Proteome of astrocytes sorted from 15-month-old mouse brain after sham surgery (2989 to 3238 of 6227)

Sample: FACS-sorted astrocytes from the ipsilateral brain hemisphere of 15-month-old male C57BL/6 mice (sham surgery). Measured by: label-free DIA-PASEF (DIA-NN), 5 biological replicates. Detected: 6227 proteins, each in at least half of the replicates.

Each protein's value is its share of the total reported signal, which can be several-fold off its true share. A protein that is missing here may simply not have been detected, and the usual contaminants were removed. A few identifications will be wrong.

gene name	amount (ppm)	seen in
Scin	33	5/5
Rfc4	33	5/5
Enpp6	33	5/5
Clic6	33	5/5
Cox7a2l	33	5/5
Gle1	33	5/5
Dnajc9	33	5/5
Nes	33	5/5
Wdr18	33	5/5
Nudcd3	33	5/5
Kpna4	33	5/5
Golm1	33	5/5
Sqstm1	33	5/5
Rabl6	33	5/5
Sars2	33	5/5
Atl2	33	5/5
Rbm42	33	5/5
Slc12a4	33	5/5
Ace2	33	5/5
Letmd1	33	5/5
Srgap3	33	5/5
Smarcc1	33	5/5
Vcan	33	5/5
Zmym2	33	5/5
Abcb8	33	5/5
Trappc6b	33	5/5
Ppp6r3	32	5/5
Mboat2	32	5/5
Dap3	32	5/5
Slc44a2	32	5/5
Vamp4	32	5/5
Gmppb	32	5/5
Cbln2	32	5/5
Ncstn	32	5/5
Sult1a1	32	5/5
Sec11a	32	5/5
Selenoo	32	5/5
Ppm1g	32	5/5
Me3	32	5/5
Psmb8	32	5/5
Sox5	32	5/5
Cant1	32	5/5
Homer3	32	5/5
Ccdc126	32	5/5
Rtn4ip1	32	5/5
Cux1	32	5/5
Nudt4	32	5/5
Wdr11	32	5/5
Edc4	32	5/5
Prorsd1	32	5/5
Rnf20	32	5/5
Phax	32	5/5
Fkbp15	32	5/5
Rpl21	32	5/5
Nudt16l1	32	5/5
Map1s	32	5/5
Plgrkt	32	5/5
Atpaf1	32	5/5
Atp6ap1	32	5/5
Mapk9	32	5/5
Surf1	32	5/5
Dcun1d1	32	5/5
Abcb10	32	5/5
Serhl	32	5/5
Rer1	32	5/5
Eif3m	32	5/5
Scaf8	32	5/5
Arfgap2	32	5/5
Slc25a10	32	5/5
Fam20b	32	5/5
Drg2	32	5/5
Phyh	32	5/5
Rbm4b	32	5/5
Copg2	32	5/5
Fam210a	32	5/5
Smpdl3b	32	5/5
Igsf8	32	5/5
Enpep	32	5/5
Rap2a	31	5/5
Nr1h5	31	5/5
Isyna1	31	5/5
Scaf11	31	5/5
Clpx	31	5/5
Srp68	31	5/5
Pde12	31	5/5
Vamp8	31	5/5
Phyhd1	31	5/5
Cars1	31	5/5
Dnajc6	31	5/5
Rapgef3	31	5/5
Get4	31	5/5
Rsrc1	31	5/5
Dcun1d4	31	5/5
Cdc42bpa	31	5/5
Wdr12	31	5/5
Ccs	31	5/5
Htatsf1	31	5/5
Cbx1	31	5/5
Klhdc7a	31	5/5
Sez6l2	31	5/5
Dhx36	31	5/5
Tceal5	31	5/5
Akap8l	31	5/5
Wasl	31	5/5
Sh3kbp1	31	5/5
Rp2	31	5/5
Rufy1	31	5/5
Pcbd1	31	5/5
Ap3b2	31	5/5
Slc20a2	31	5/5
Supt6h	31	5/5
Taf10	31	5/5
Pih1d1	31	5/5
Pacs1	31	5/5
Rpgr	31	5/5
Ckap5	31	5/5
Ecsit	31	5/5
Oxld1	31	5/5
Clip2	31	5/5
Lyrm2	31	5/5
Sart3	31	5/5
Tnfaip8	31	5/5
Eml4	31	5/5
Rab27b	31	5/5
Wdr37	31	5/5
Rilpl1	31	5/5
Ctsh	31	5/5
Gatad2a	31	5/5
Rmnd1	31	5/5
Ddx47	31	5/5
Bicd2	31	5/5
Ap3m1	31	5/5
Bnip3l	31	5/5
Trrap	31	5/5
Myo1c	31	5/5
Nr3c1	31	5/5
Tmcc3	30	5/5
Rbbp5	30	5/5
Znfx1	30	5/5
Scpep1	30	5/5
Prpf38a	30	5/5
Nudt19	30	5/5
Fuca1	30	5/5
Dctn6	30	5/5
Mogs	30	5/5
Pcsk1n	30	5/5
Tp53bp1	30	5/5
Gtf2b	30	5/5
Ubfd1	30	5/5
Lyplal1	30	5/5
Adap1	30	5/5
Tmco3	30	5/5
Nmnat1	30	5/5
Dock9	30	5/5
Rab4a	30	5/5
Scfd2	30	5/5
Trappc2l	30	5/5
Iars1	30	5/5
Las1l	30	5/5
Nme7	30	5/5
Bri3bp	30	5/5
Rhoc	30	5/5
Mpv17	30	5/5
Mios	30	5/5
Zmynd8	30	5/5
Exoc4	30	5/5
Ubxn4	30	5/5
Tmem177	30	5/5
Strn3	30	5/5
Emc6	30	5/5
Stat3	30	5/5
Ankfy1	30	5/5
Map2k6	30	5/5
Elp1	30	5/5
Yipf3	30	5/5
Mrpl44	30	5/5
Pogz	30	5/5
Pdlim2	30	5/5
Mipep	30	5/5
Taok1	30	5/5
Syne2	30	5/5
Mtor	30	5/5
Cds2	30	5/5
Arpc1b	30	5/5
Phldb1	30	5/5
Q9CPS8	30	5/5
Mrpl3	30	5/5
Pygl	30	5/5
Ccdc124	30	5/5
Slc25a23	30	5/5
Eif4g2	30	5/5
Nudcd1	30	5/5
Men1	30	5/5
Epm2a	30	5/5
Agpat1	30	5/5
Kcnab2	29	5/5
Trappc13	29	5/5
Znrd2	29	5/5
Gusb	29	5/5
Drg1	29	5/5
Rapgef2	29	5/5
Ubr5	29	5/5
Dcaf5	29	5/5
Jagn1	29	5/5
Ilkap	29	5/5
Mrpl18	29	5/5
Rnf14	29	5/5
Wdr33	29	5/5
Rpl29	29	5/5
Mbnl1	29	5/5
Wwc1	29	5/5
Gba2	29	5/5
Sfr1	29	5/5
Twf2	29	5/5
Tcp11l1	29	5/5
Phf20l1	29	5/5
Acss3	29	5/5
Golga3	29	5/5
Dut	29	5/5
Arvcf	29	5/5
Gtf3c5	29	5/5
Lhpp	29	5/5
Cyp27a1	29	5/5
Rsl1d1	29	5/5
Rbm7	29	5/5
Coq6	29	5/5
Ddx49	29	4/5
Atp6v1d	29	5/5
Krt19	29	5/5
Bpgm	29	5/5
Gulp1	29	5/5
Ctss	29	5/5
Ptpn12	29	5/5
Galns	29	5/5
Stard10	29	5/5
Cd151	29	5/5
Uqcc6	29	5/5
Pag1	29	5/5
Ift46	29	5/5
Zc3h13	29	5/5
Chmp2a	29	5/5
Zdhhc17	29	5/5
Rbm6	29	5/5
Acsm5	29	5/5
Angel2	29	5/5
Dnajb12	29	5/5
Rpa3	29	5/5
Atp6v1g2	29	5/5
Coq8a	29	5/5
Dcakd	29	5/5